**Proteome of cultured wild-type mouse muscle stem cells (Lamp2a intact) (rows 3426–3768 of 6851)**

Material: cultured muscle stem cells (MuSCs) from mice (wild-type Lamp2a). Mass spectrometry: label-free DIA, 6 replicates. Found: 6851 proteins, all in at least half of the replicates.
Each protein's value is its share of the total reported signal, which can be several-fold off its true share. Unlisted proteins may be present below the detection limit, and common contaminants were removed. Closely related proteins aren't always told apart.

rank,gene,description,amount (ppm)
3426,Acot2,"Acyl-coenzyme A thioesterase 2, mitochondrial",27
3427,Tmem11,"Transmembrane protein 11, mitochondrial",26
3428,Tdp2,Tyrosyl-DNA phosphodiesterase 2,26
3429,Lemd3,Inner nuclear membrane protein Man1,26
3430,Ndufaf2,NADH dehydrogenase [ubiquinone] 1 alpha subcomplex assembly factor 2,26
3431,Foxo1,Forkhead box protein O1,26
3432,Ctps2,CTP synthase 2,26
3433,Gon4l,GON-4-like protein,26
3434,Pik3c3,Phosphatidylinositol 3-kinase catalytic subunit type 3,26
3435,Prcp,Lysosomal Pro-X carboxypeptidase,26
3436,Mtx2,Metaxin-2,26
3437,Lpcat3,Lysophospholipid acyltransferase 5,26
3438,Ppm1d,Protein phosphatase 1D,26
3439,Rad51ap1,RAD51-associated protein 1,26
3440,Mrrf,"Ribosome-recycling factor, mitochondrial",26
3441,Nqo2,Ribosyldihydronicotinamide dehydrogenase [quinone],26
3442,Sde2,Splicing regulator SDE2,26
3443,Pwwp3a,PWWP domain-containing DNA repair factor 3A,26
3444,Tigar,"Fructose-2,6-bisphosphatase TIGAR",26
3445,Traf5,TNF receptor-associated factor 5,26
3446,Snap47,Synaptosomal-associated protein 47,26
3447,Bbx,HMG box transcription factor BBX,26
3448,Med14,Mediator of RNA polymerase II transcription subunit 14,26
3449,Polr2g,DNA-directed RNA polymerase II subunit RPB7,26
3450,Hs2st1,Heparan sulfate 2-O-sulfotransferase 1,26
3451,Opa1,"Dynamin-like GTPase OPA1, mitochondrial",26
3452,Cyp51a1,Lanosterol 14-alpha demethylase,26
3453,Ss18,Protein SSXT,26
3454,Mtnd5,NADH-ubiquinone oxidoreductase chain 5,26
3455,Vps51,Vacuolar protein sorting-associated protein 51 homolog,26
3456,Ndufa2,NADH dehydrogenase [ubiquinone] 1 alpha subcomplex subunit 2,26
3457,Kat8,Histone acetyltransferase KAT8,26
3458,Tmem165,Putative divalent cation/proton antiporter TMEM165,26
3459,Klhdc2,Kelch domain-containing protein 2,26
3460,Rragb/Rraga,Ras-related GTP-binding protein B,26
3461,Smpd4,Sphingomyelin phosphodiesterase 4,26
3462,Nle1,Notchless protein homolog 1,26
3463,Pdcl,Phosducin-like protein,26
3464,Ptgfrn,Prostaglandin F2 receptor negative regulator,26
3465,Dvl1,Segment polarity protein dishevelled homolog DVL-1,26
3466,Rnf214,RING finger protein 214,26
3467,Pcyt1a,Choline-phosphate cytidylyltransferase A,26
3468,Syne1,Nesprin-1,26
3469,Fosl1,Fos-related antigen 1,26
3470,Qtrt2,Queuine tRNA-ribosyltransferase accessory subunit 2,26
3471,Epn2,Epsin-2,26
3472,Snx18,Sorting nexin-18,26
3473,Trappc5,Trafficking protein particle complex subunit 5,26
3474,Ascc3,Activating signal cointegrator 1 complex subunit 3,26
3475,Dvl3,Segment polarity protein dishevelled homolog DVL-3,26
3476,Stambp,STAM-binding protein,26
3477,Atg4b,Cysteine protease ATG4B,26
3478,Klhl22,Kelch-like protein 22,26
3479,Septin10,Septin-10,26
3480,Ccdc43,Coiled-coil domain-containing protein 43,26
3481,Afg3l1,Mitochondrial inner membrane m-AAA protease component AFG3L1,26
3482,Aurkb,Aurora kinase B,26
3483,Chuk,Inhibitor of nuclear factor kappa-B kinase subunit alpha,26
3484,Uevld,Ubiquitin-conjugating enzyme E2 variant 3,26
3485,Ankrd1,Ankyrin repeat domain-containing protein 1,26
3486,Ripor1,Rho family-interacting cell polarization regulator 1,26
3487,Mad1l1,Mitotic spindle assembly checkpoint protein MAD1,26
3488,Dcun1d5,DCN1-like protein 5,26
3489,Tcea3,Transcription elongation factor A protein 3,25
3490,Mrpl13,Large ribosomal subunit protein uL13m,25
3491,Vps50,Syndetin,25
3492,Cox7b,"Cytochrome c oxidase subunit 7B, mitochondrial",25
3493,Cdc42bpg,Serine/threonine-protein kinase MRCK gamma,25
3494,Inpp5f,Phosphatidylinositide phosphatase SAC2,25
3495,Dlx2/Dlx5,Homeobox protein DLX-2,25
3496,Cpne2,Copine-2,25
3497,Selenof,Selenoprotein F,25
3498,Cwc27,Spliceosome-associated protein CWC27 homolog,25
3499,Mtr,Methionine synthase,25
3500,Uap1,UDP-N-acetylhexosamine pyrophosphorylase,25
3501,Lpgat1,Acyl-CoA:lysophosphatidylglycerol acyltransferase 1,25
3502,Unc119b,Protein unc-119 homolog B,25
3503,Dpcd,Protein DPCD,25
3504,Prpf18,Pre-mRNA-splicing factor 18,25
3505,Gse1,Genetic suppressor element 1,25
3506,Vps52,Vacuolar protein sorting-associated protein 52 homolog,25
3507,Rhog,Rho-related GTP-binding protein RhoG,25
3508,Wdr37,WD repeat-containing protein 37,25
3509,Ppil3,Peptidyl-prolyl cis-trans isomerase-like 3,25
3510,Polr1g,DNA-directed RNA polymerase I subunit RPA34,25
3511,Lrrk2,Leucine-rich repeat serine/threonine-protein kinase 2,25
3512,Ago1,Protein argonaute-1,25
3513,Arap1,"Arf-GAP with Rho-GAP domain, ANK repeat and PH domain-containing protein 1",25
3514,Casp7,Caspase-7,25
3515,Dnajc3,DnaJ homolog subfamily C member 3,25
3516,Mak16,Protein MAK16 homolog,25
3517,Suz12,Polycomb protein Suz12,25
3518,Atxn7l3b,Ataxin-7-like protein 3B,25
3519,Custos,Protein CUSTOS,25
3520,Id1,DNA-binding protein inhibitor ID-1,25
3521,Med17,Mediator of RNA polymerase II transcription subunit 17,25
3522,Srgap2,SLIT-ROBO Rho GTPase-activating protein 2,25
3523,Prkci,Protein kinase C iota type,25
3524,Mia2,Melanoma inhibitory activity protein 2,25
3525,Cbl,E3 ubiquitin-protein ligase CBL,25
3526,Map3k2,Mitogen-activated protein kinase kinase kinase 2,25
3527,Bcl9l,B-cell CLL/lymphoma 9-like protein,25
3528,Naa30,N-alpha-acetyltransferase 30,25
3529,Yipf4,Protein YIPF4,25
3530,Dis3l2,DIS3-like exonuclease 2,25
3531,Exosc5,Exosome complex component RRP46,25
3532,Nenf,Neudesin,25
3533,Fcho2,F-BAR domain only protein 2,25
3534,Mrpl27,Large ribosomal subunit protein bL27m,25
3535,Steap3,Metalloreductase STEAP3,25
3536,Kifap3,Kinesin-associated protein 3,25
3537,Hmox2,Heme oxygenase 2,25
3538,Cobl,Protein cordon-bleu,25
3539,Orc4,Origin recognition complex subunit 4,25
3540,Naa20,N-alpha-acetyltransferase 20,25
3541,Pdxk,Pyridoxal kinase,25
3542,Stk25,Serine/threonine-protein kinase 25,25
3543,Rab11fip5,Rab11 family-interacting protein 5,25
3544,Ttc4,Tetratricopeptide repeat protein 4,25
3545,Cpped1,Serine/threonine-protein phosphatase CPPED1,25
3546,Pde1c,"Dual specificity calcium/calmodulin-dependent 3',5'-cyclic nucleotide phosphodiesterase 1C",25
3547,Ptgs2,Prostaglandin G/H synthase 2,25
3548,Cdc27,Cell division cycle protein 27 homolog,25
3549,Ak3,"GTP:AMP phosphotransferase AK3, mitochondrial",25
3550,Wdfy3,WD repeat and FYVE domain-containing protein 3,25
3551,Pex19,Peroxisomal biogenesis factor 19,25
3552,Spen,Msx2-interacting protein,25
3553,Mtfr1l,Mitochondrial fission regulator 1-like,25
3554,Bcl10,B-cell lymphoma/leukemia 10,25
3555,Stk38,Serine/threonine-protein kinase 38,25
3556,Armc1,Armadillo repeat-containing protein 1,25
3557,Reps1,RalBP1-associated Eps domain-containing protein 1,25
3558,Zyg11b,Protein zyg-11 homolog B,24
3559,Nfs1,Cysteine desulfurase,24
3560,Cfap20,Cilia- and flagella-associated protein 20,24
3561,Fitm2,Acyl-coenzyme A diphosphatase FITM2,24
3562,Tk1,"Thymidine kinase, cytosolic",24
3563,Nfyb,Nuclear transcription factor Y subunit beta,24
3564,Zwilch,Protein zwilch homolog,24
3565,Ubtd1,Ubiquitin domain-containing protein 1,24
3566,Ccnh,Cyclin-H,24
3567,S100a16,Protein S100-A16,24
3568,Npr2,Atrial natriuretic peptide receptor 2,24
3569,Maea,E3 ubiquitin-protein transferase MAEA,24
3570,Lig3,DNA ligase 3,24
3571,Flot2,Flotillin-2,24
3572,Itpr1/Itpr2,"Inositol 1,4,5-trisphosphate-gated calcium channel ITPR1",24
3573,Rpe,Ribulose-phosphate 3-epimerase,24
3574,Rtkn,Rhotekin,24
3575,Jagn1,Protein jagunal homolog 1,24
3576,Pax7,Paired box protein Pax-7,24
3577,Uprt,Uracil phosphoribosyltransferase homolog,24
3578,Mmut,"Methylmalonyl-CoA mutase, mitochondrial",24
3579,Pdxp,Chronophin,24
3580,Sdhc,"Succinate dehydrogenase cytochrome b560 subunit, mitochondrial",24
3581,Tox4,TOX high mobility group box family member 4,24
3582,Txlnb,Beta-taxilin,24
3583,Acbd5,Acyl-CoA-binding domain-containing protein 5,24
3584,Jmy,Junction-mediating and -regulatory protein,24
3585,Sdad1,Protein SDA1 homolog,24
3586,Kiaa1671,Uncharacterized protein KIAA1671,24
3587,Tubgcp2,Gamma-tubulin complex component 2,24
3588,Mark3,MAP/microtubule affinity-regulating kinase 3,24
3589,Dnajb12,DnaJ homolog subfamily B member 12,24
3590,Pold2,DNA polymerase delta subunit 2,24
3591,Gtf2f1,General transcription factor IIF subunit 1,24
3592,Yipf5,Protein YIPF5,24
3593,Dusp3,Dual specificity protein phosphatase 3,24
3594,Fgd3,"FYVE, RhoGEF and PH domain-containing protein 3",24
3595,Eif2d,Eukaryotic translation initiation factor 2D,24
3596,Met,Hepatocyte growth factor receptor,24
3597,Mrpl52,Large ribosomal subunit protein mL52,24
3598,Sars2,"Serine--tRNA ligase, mitochondrial",24
3599,Pik3c2a,Phosphatidylinositol 4-phosphate 3-kinase C2 domain-containing subunit alpha,24
3600,Ints9,Integrator complex subunit 9,24
3601,Ebf3,Transcription factor COE3,24
3602,Isy1,Pre-mRNA-splicing factor ISY1 homolog,24
3603,Cactin,Splicing factor Cactin,24
3604,Gpsm1,G-protein-signaling modulator 1,24
3605,Mapk9,Mitogen-activated protein kinase 9,24
3606,Wdr13,WD repeat-containing protein 13,24
3607,Rbm12b2/Rbm12b1,RNA-binding protein 12B-B,24
3608,Pcdhb14,Protocadherin beta-14,24
3609,Gnpnat1,Glucosamine 6-phosphate N-acetyltransferase,24
3610,Prmt6,Protein arginine N-methyltransferase 6,24
3611,Rcc1l,RCC1-like G exchanging factor-like protein,24
3612,Kif22,Kinesin-like protein KIF22,24
3613,Syn1,Synapsin-1,24
3614,Ppil2,RING-type E3 ubiquitin-protein ligase PPIL2,24
3615,Mink1,Misshapen-like kinase 1,24
3616,Amfr,E3 ubiquitin-protein ligase AMFR,24
3617,Shcbp1,SHC SH2 domain-binding protein 1,24
3618,Fcf1,rRNA-processing protein FCF1 homolog,24
3619,Anapc5,Anaphase-promoting complex subunit 5,24
3620,Washc4,WASH complex subunit 4,24
3621,Brcc3,Lys-63-specific deubiquitinase BRCC36,24
3622,Yars2,"Tyrosine--tRNA ligase, mitochondrial",24
3623,Nfix,Nuclear factor 1 X-type,24
3624,Fis1,Mitochondrial fission 1 protein,24
3625,Keap1,Kelch-like ECH-associated protein 1,24
3626,Katnb1,Katanin p80 WD40 repeat-containing subunit B1,23
3627,Riok2,Serine/threonine-protein kinase RIO2,23
3628,Ankle2,Ankyrin repeat and LEM domain-containing protein 2,23
3629,Gtf3c2,General transcription factor 3C polypeptide 2,23
3630,Cdk18,Cyclin-dependent kinase 18,23
3631,Tprkb,EKC/KEOPS complex subunit Tprkb,23
3632,Setdb1,Histone-lysine N-methyltransferase SETDB1,23
3633,Cnot11,CCR4-NOT transcription complex subunit 11,23
3634,Nudt2,Bis(5'-nucleosyl)-tetraphosphatase [asymmetrical],23
3635,Mindy4,Probable ubiquitin carboxyl-terminal hydrolase MINDY-4,23
3636,Mfsd10,Major facilitator superfamily domain-containing protein 10,23
3637,Ambra1,Activating molecule in BECN1-regulated autophagy protein 1,23
3638,Znf512,Zinc finger protein 512,23
3639,Mtif2,"Translation initiation factor IF-2, mitochondrial",23
3640,Antxr1,Anthrax toxin receptor 1,23
3641,Lrch3,DISP complex protein LRCH3,23
3642,Dapk2,Death-associated protein kinase 2,23
3643,Tut1,Speckle targeted PIP5K1A-regulated poly(A) polymerase,23
3644,Mapk14,Mitogen-activated protein kinase 14,23
3645,Mical1,[F-actin]-monooxygenase MICAL1,23
3646,Brd2,Bromodomain-containing protein 2,23
3647,Patl1,Protein PAT1 homolog 1,23
3648,Ccdc134,Coiled-coil domain-containing protein 134,23
3649,Sdhd,"Succinate dehydrogenase [ubiquinone] cytochrome b small subunit, mitochondrial",23
3650,Ndufb6,NADH dehydrogenase [ubiquinone] 1 beta subcomplex subunit 6,23
3651,Prrc2b,Protein PRRC2B,23
3652,Ddrgk1,DDRGK domain-containing protein 1,23
3653,Mfn2,Mitofusin-2,23
3654,Wipf1,WAS/WASL-interacting protein family member 1,23
3655,Akap13,A-kinase anchor protein 13,23
3656,Ncbp3,Nuclear cap-binding protein subunit 3,23
3657,Rabgef1,Rab5 GDP/GTP exchange factor,23
3658,Pigs,GPI-anchor transamidase component PIGS,23
3659,Syvn1,E3 ubiquitin-protein ligase synoviolin,23
3660,Cc2d1b,Coiled-coil and C2 domain-containing protein 1B,23
3661,Pomp,Proteasome maturation protein,23
3662,Cyld,Ubiquitin carboxyl-terminal hydrolase CYLD,23
3663,Ctdp1,RNA polymerase II subunit A C-terminal domain phosphatase,23
3664,Abraxas1,BRCA1-A complex subunit Abraxas 1,23
3665,Heatr6,HEAT repeat-containing protein 6,23
3666,Ppp3r1,Calcineurin subunit B type 1,23
3667,Nom1,Nucleolar MIF4G domain-containing protein 1,23
3668,Ankzf1,tRNA endonuclease ANKZF1,23
3669,Mien1,Migration and invasion enhancer 1,23
3670,Stom,Stomatin,23
3671,Homer3,Homer protein homolog 3,23
3672,Tbc1d10b,TBC1 domain family member 10B,23
3673,Ccna2,Cyclin-A2,23
3674,Ints1,Integrator complex subunit 1,23
3675,Plekho2,Pleckstrin homology domain-containing family O member 2,23
3676,Prrx1,Paired mesoderm homeobox protein 1,23
3677,Rasa4,Ras GTPase-activating protein 4,23
3678,Usp12,Ubiquitin carboxyl-terminal hydrolase 12,23
3679,Dus3l,tRNA-dihydrouridine(47) synthase [NAD(P)(+)]-like,23
3680,Angptl2,Angiopoietin-related protein 2,23
3681,Magee1,Melanoma-associated antigen E1,23
3682,Prpf39,Pre-mRNA-processing factor 39,23
3683,Slc30a7,Zinc transporter 7,23
3684,Dnph1,5-hydroxymethyl-dUMP N-hydrolase,23
3685,Ddx49,Probable ATP-dependent RNA helicase DDX49,23
3686,Ranbp10,Ran-binding protein 10,23
3687,Med4,Mediator of RNA polymerase II transcription subunit 4,23
3688,Ghitm,Growth hormone-inducible transmembrane protein,23
3689,Ppp1r11,E3 ubiquitin-protein ligase PPP1R11,23
3690,Gba1,Lysosomal acid glucosylceramidase,23
3691,Serinc3,Serine incorporator 3,23
3692,Nrap,Nebulin-related-anchoring protein,23
3693,Tmem38a,Trimeric intracellular cation channel type A,23
3694,Ccnb1,G2/mitotic-specific cyclin-B1,23
3695,ENSEMBL:ENSBTAP00000025008,,23
3696,Asf1a,Histone chaperone ASF1A,23
3697,S100a13,Protein S100-A13,23
3698,Txn2,"Thioredoxin, mitochondrial",23
3699,Nrf1,Nuclear respiratory factor 1,23
3700,Dnaaf5,Dynein axonemal assembly factor 5,23
3701,Tbc1d8b,TBC1 domain family member 8B,23
3702,Sdf2l1,Stromal cell-derived factor 2-like protein 1,23
3703,Chmp1a,Charged multivesicular body protein 1a,23
3704,Slc9a9,Sodium/hydrogen exchanger 9,23
3705,Poglut2,Protein O-glucosyltransferase 2,23
3706,Lmbrd1,Lysosomal cobalamin transport escort protein LMBD1,23
3707,Kif3a,Kinesin-like protein KIF3A,23
3708,Vrk2,Serine/threonine-protein kinase VRK2,22
3709,Zscan26,Zinc finger and SCAN domain-containing protein 26,22
3710,Magt1,Dolichyl-diphosphooligosaccharide--protein glycosyltransferase subunit MAGT1,22
3711,Elmo2,Engulfment and cell motility protein 2,22
3712,Lonp2,"Lon protease homolog 2, peroxisomal",22
3713,Chaf1b,Chromatin assembly factor 1 subunit B,22
3714,Scrn2,Secernin-2,22
3715,Tab1,TGF-beta-activated kinase 1 and MAP3K7-binding protein 1,22
3716,Med12,Mediator of RNA polymerase II transcription subunit 12,22
3717,Vac14,Protein VAC14 homolog,22
3718,Enoph1,Enolase-phosphatase E1,22
3719,Flot1,Flotillin-1,22
3720,Chkb,Choline/ethanolamine kinase,22
3721,Vps36,Vacuolar protein-sorting-associated protein 36,22
3722,Mgmt,Methylated-DNA--protein-cysteine methyltransferase,22
3723,Zbtb8os,Protein archease,22
3724,Clip2,CAP-Gly domain-containing linker protein 2,22
3725,Kifc3,Kinesin-like protein KIFC3,22
3726,Hemk2,Methyltransferase HEMK2,22
3727,Hmgcs1,"Hydroxymethylglutaryl-CoA synthase, cytoplasmic",22
3728,Trdn,Triadin,22
3729,Aga,N(4)-(beta-N-acetylglucosaminyl)-L-asparaginase,22
3730,Zw10,Centromere/kinetochore protein zw10 homolog,22
3731,Jun,Transcription factor Jun,22
3732,Prkcb,Protein kinase C beta type,22
3733,Vps35l,VPS35 endosomal protein-sorting factor-like,22
3734,Naga,Alpha-N-acetylgalactosaminidase,22
3735,Mydgf,Myeloid-derived growth factor,22
3736,Armc8,Armadillo repeat-containing protein 8,22
3737,Nup42,Nucleoporin NUP42,22
3738,Zc3hav1,Zinc finger CCCH-type antiviral protein 1,22
3739,Fam118b,Protein FAM118B,22
3740,Msrb3,"Methionine-R-sulfoxide reductase B3, mitochondrial",22
3741,H6pd,GDH/6PGL endoplasmic bifunctional protein,22
3742,Mcfd2,Multiple coagulation factor deficiency protein 2 homolog,22
3743,Lancl1,Glutathione S-transferase LANCL1,22
3744,Atn1,Atrophin-1,22
3745,Clasp2,CLIP-associating protein 2,22
3746,Dhrs7b,Dehydrogenase/reductase SDR family member 7B,22
3747,Erlin1,Erlin-1,22
3748,As3mt,Arsenite methyltransferase,22
3749,Fbxo21,F-box only protein 21,22
3750,Kat7,Histone acetyltransferase KAT7,22
3751,Mvd,Diphosphomevalonate decarboxylase,22
3752,Tsr2,Pre-rRNA-processing protein TSR2 homolog,22
3753,Tbpl1,TATA box-binding protein-like 1,22
3754,Stac3,SH3 and cysteine-rich domain-containing protein 3,22
3755,Ndufv3,"NADH dehydrogenase [ubiquinone] flavoprotein 3, mitochondrial",22
3756,Six1,Homeobox protein SIX1,22
3757,Gatd3,"Glutamine amidotransferase-like class 1 domain-containing protein 3, mitochondrial",22
3758,Unc45a,Protein unc-45 homolog A,22
3759,Dapk3,Death-associated protein kinase 3,22
3760,Lin54,Protein lin-54 homolog,22
3761,Nadk,NAD kinase,22
3762,Erh,Enhancer of rudimentary homolog,22
3763,Adam10,Disintegrin and metalloproteinase domain-containing protein 10,22
3764,Pitx3,Pituitary homeobox 3,22
3765,Gsta4,Glutathione S-transferase A4,22
3766,Serinc1,Serine incorporator 1,22
3767,Lrp4,Low-density lipoprotein receptor-related protein 4,22
3768,Sbf1,Myotubularin-related protein 5,22